rps5 Small ribosomal subunit protein uS5c, Arabidopsis thaliana

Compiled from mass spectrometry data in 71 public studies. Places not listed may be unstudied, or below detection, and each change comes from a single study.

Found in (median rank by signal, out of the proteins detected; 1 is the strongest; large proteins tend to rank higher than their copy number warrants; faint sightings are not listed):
* shoot [rank 280 of 4100 (4 studies, 250 to 3700)]
* seedling (Arabidopsis thaliana with Actinacidiphila bryophytorum) [rank 230 of 2400 (1 study)]
* seedling (Arabidopsis thaliana with Actinacidiphila cocklensis) [rank 240 of 2400 (1 study)]
* whole plant [rank 330 of 4600 (5 studies, 110 to 570)]
* seedling [rank 310 of 3900 (20 studies, middle half 240 to 550)]
* leaf [rank 290 of 2500 (15 studies, middle half 210 to 380)]
* rosette [rank 440 of 2500 (5 studies, 260 to 910)]
* dry seed [rank 840 of 2800 (1 study)]
* leaf epidermis (Arabidopsis thaliana with Fusarium graminearum) [rank 1200 of 3600 (1 study)]
* seed [rank 1600 of 4600 (2 studies, 820 to 2300)]
* leaf epidermis [rank 1600 of 3700 (1 study)]
* embryo [rank 1200 of 1900 (1 study)]
* mature pollen [rank 1700 of 3700 (1 study)]
* root [rank 3000 of 4800 (1 study)]
* cell suspension culture [rank 3100 of 4800 (1 study)]

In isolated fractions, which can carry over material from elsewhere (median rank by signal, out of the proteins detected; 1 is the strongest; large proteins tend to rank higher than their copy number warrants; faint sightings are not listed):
* leaf, endogenous peptides [rank 45 of 180 (1 study)]
* thylakoid, stroma lamellae [rank 76 of 410 (1 study)]
* chloroplasts [rank 260 of 3700 (1 study)]
* thylakoid, grana [rank 66 of 240 (1 study)]
* leaf, thylakoid membranes [rank 150 of 1100 (3 studies, 150 to 160)]
* leaf, chloroplasts [rank 170 of 1400 (1 study)]
* leaf, cell wall [rank 300 of 2300 (1 study)]
* cotyledon, soluble fraction [rank 280 of 1800 (1 study)]
* leaf, membranes [rank 350 of 2600 (1 study)]
* leaf nuclei, nuclear extract [rank 340 of 1600 (1 study)]
* shoot, thylakoids [rank 480 of 2600 (1 study)]
* inflorescence, nuclei-enriched extract [rank 610 of 3200 (1 study)]

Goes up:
* YFP-AFP2 overexpression vs dwa1 dwa2 double mutant, both in dwa1 dwa2 background, in dry seeds of Arabidopsis thaliana: 2.2x (n=3)
* top1top2 double knockout vs wild type Col-0, in endogenous peptides extracted from leaves of 6-week-old Arabidopsis thaliana plants: 4.8x (n=3)
* 48 h vs 26 h after imbibition, in seeds of Arabidopsis thaliana Col-0: 9.6x (n=3)
* 72 h vs 48 h after imbibition, in seeds of Arabidopsis thaliana Col-0: 5.7x (n=3)
* imbibed (48 h) vs after-ripened seeds, monosomal fraction, in seeds of Arabidopsis thaliana accession Col-0: 5.4x (n=3)
* clpc1 mutant vs wild type, in seedlings of Arabidopsis thaliana Col-0: 1.8x (n=3)
* 12 h white light vs 0 h (etiolated), in whole seedlings of Arabidopsis thaliana Col-0 grown 3 days in the dark: 1.5x (n=3)
* 24 h white light vs 0 h (etiolated), in whole seedlings of Arabidopsis thaliana Col-0 grown 3 days in the dark: 3.3x (n=3)
* 48 h white light vs 0 h (etiolated), in whole seedlings of Arabidopsis thaliana Col-0 grown 3 days in the dark: 4.6x (n=3)
* 72 h white light vs 0 h (etiolated), in whole seedlings of Arabidopsis thaliana Col-0 grown 3 days in the dark: 4.8x (n=3)
* 96 h white light vs 0 h (etiolated), in whole seedlings of Arabidopsis thaliana Col-0 grown 3 days in the dark: 4.8x (n=3)

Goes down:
* iron deficiency vs control, in rosette leaves of hydroponically grown Arabidopsis thaliana Col-0 plants: 1.6x (n=4)
* simultaneous copper and iron deficiency vs control, in rosette leaves of hydroponically grown Arabidopsis thaliana Col-0 plants: 2.3x (n=4)
* Cvi-0 vs Col-0, imbibed seeds, polysomal fraction, in seeds of Arabidopsis thaliana accession Cvi-0 vs seeds of Arabidopsis thaliana accession Col-0: 3.2x (n=3)
* bpg2-2 mutant vs wild type, in 3-day-old Arabidopsis thaliana seedlings: 4.1x (n=3)
* heterozygous uS10c deletion vs wild type, in 3-day-old Arabidopsis thaliana seedlings: 1.9x (n=3)
* bpg2 mutant with heterozygous uS10c deletion vs wild type, in 3-day-old Arabidopsis thaliana seedlings: 7.7x (n=3)
* 150 mM NaCl for 2 days vs untreated, in Col-0, in seedlings of Arabidopsis thaliana Col-0: 7.4x (n=3)
* 150 mM NaCl for 2 days vs untreated, in bes1-D, in seedlings of Arabidopsis thaliana bes1-D mutant: 4.1x (n=3)
* lincomycin vs untreated, in Col-0, in 6-day-old Arabidopsis thaliana Col-0 seedlings: 130x (n=3)
* lincomycin vs untreated, in gun1-102 mutant, in 6-day-old Arabidopsis thaliana gun1-102 mutant seedlings: 97x (n=3)
* var1-1 mutant vs wild type, under cold stress at 12 °C, in whole Arabidopsis thaliana plants: 3.1x (n=3)
* nitrogen starvation vs control with nitrogen, in atg5 knockout, in Arabidopsis thaliana plants: 2.8x (n=4)
* nitrogen starvation vs control with nitrogen, in atg7 knockout, in Arabidopsis thaliana plants: 2.6x (n=4)
* nitrogen starvation vs control with nitrogen, in atg8 nine-gene mutant, in Arabidopsis thaliana plants: 1.9x (n=4)

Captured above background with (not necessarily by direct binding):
* CASP1-TurboID vs cytosolic TurboID, in streptavidin pull-downs from roots of Arabidopsis thaliana seedlings fed biotin: quantified only in CASP1-TurboID (n=3)
* CASP1-TurboID vs plasma membrane TurboID (SYP122), in streptavidin pull-downs from roots of Arabidopsis thaliana seedlings fed biotin: quantified only in CASP1-TurboID (n=3)
* GAPCP1-GFP pull-down vs GFP alone, in anti-GFP pull-downs of granule-enriched lysate from Arabidopsis thaliana seedlings grown in liquid culture at room temperature: 2.1x (n=4)
* TurboID-ROP6 pull-down vs TurboID-YFP alone, both IAA-treated, in streptavidin pull-downs from 7-day-old Arabidopsis thaliana seedlings expressing TurboID-Venus-ROP6 vs streptavidin pull-downs from 7-day-old Arabidopsis thaliana seedlings expressing TurboID-YFP: 2.5x (n=3)